== Caenorhabditis elegans mthf-1 – Probable methylenetetrahydrofolate reductase (NADPH) ==

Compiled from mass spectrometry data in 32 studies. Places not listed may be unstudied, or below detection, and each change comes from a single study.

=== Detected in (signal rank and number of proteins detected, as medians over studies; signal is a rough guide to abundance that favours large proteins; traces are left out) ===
* adult worm — no. 280 of 2100 (1 study)
* whole body — no. 510 of 4900 (10 studies, middle half 290 to 780)
* young adult — no. 430 of 3000 (4 studies, 190 to 1600)
* whole animal — no. 540 of 4700 (4 studies, 490 to 660)
* larva — no. 530 of 3300 (1 study)
* gravid adult — no. 590 of 3400 (1 study)
* L4 larva — no. 690 of 3800 (2 studies, 480 to 900)
* whole organism — no. 820 of 4100 (6 studies, 320 to 1700)
* gonad — no. 870 of 2500 (1 study)
* embryo — no. 850 of 1900 (1 study)
* dauer larva — no. 1200 of 3100 (1 study)
* intestine — no. 1200 of 2100 (1 study)

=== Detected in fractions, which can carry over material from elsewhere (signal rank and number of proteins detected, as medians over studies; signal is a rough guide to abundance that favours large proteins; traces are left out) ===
* whole-animal lysate, insoluble fraction — no. 100 of 2700 (1 study)
* whole-animal lysate, soluble fraction — no. 150 of 4000 (1 study)
* whole animal, insoluble fraction — no. 340 of 3900 (1 study)
* L4 larva, mitochondria — no. 740 of 5900 (1 study)
* whole animal, polysomes — no. 720 of 2900 (1 study)

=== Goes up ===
* L3 larvae (exiting dauer) vs dauer larvae — whole daf-2(e1370) mutant Caenorhabditis elegans larvae — 5.3x (n=3)
* added Sip1 vs no added chaperone — insoluble fraction of lysate from non-synchronized hsp-17 deletion Caenorhabditis elegans heated at 37 °C — 1.8x (n=4)
* tif-1A RNAi vs control RNAi at adult day 12 — whole adult Caenorhabditis elegans worms fed E. coli HT115 — 2.5x (n=5)

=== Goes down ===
* adult day 10 vs adult day 1 — single whole adult Caenorhabditis elegans worms — 8.9x (n=10)
* adult day 5 vs adult day 1 — single whole adult Caenorhabditis elegans worms — 3.9x (n=11)
* adult day 10 vs adult day 5 — single whole adult Caenorhabditis elegans worms — 2.3x (n=10)
* day 6 vs day 0, wild type — insoluble protein aggregates from Caenorhabditis elegans — 2.8x (n=3)
* ufd-3 mutant vs wild type — whole Caenorhabditis elegans worms — 1.9x (n=3)
* added Sip1 vs no added chaperone — soluble fraction of lysate from non-synchronized hsp-17 deletion Caenorhabditis elegans heated at 37 °C — 1.7x (n=4)
* ncl-1 RNAi vs control RNAi at adult day 2 — whole adult Caenorhabditis elegans worms fed E. coli HT115 — 1.6x (n=5)
* adult day 12 vs adult day 2, both control RNAi — whole adult Caenorhabditis elegans worms fed E. coli HT115 — 5.1x (n=5)
* Pseudomonas aeruginosa PA14 infection vs E. coli OP50 in wild-type worms — whole adult Caenorhabditis elegans wild-type N2 worms — 15x (n=5)
* Pseudomonas aeruginosa PA14 infection vs E. coli OP50 in npr-8 mutant worms — whole adult Caenorhabditis elegans npr-8 mutant worms — quantified only in npr-8 OP50 (n=5)
* 200 µg/mL silica nanoparticles vs water mock control — whole 4-day-old adult Caenorhabditis elegans EG1285 unc-47p::GFP GABAergic reporter worms — 2.2x (n=6)
* cisplatin (300 ug/ml, 6 h) vs untreated, in sek-1 mutants — 1-day-old adult Caenorhabditis elegans sek-1 mutant worms — 1.5x (n=4)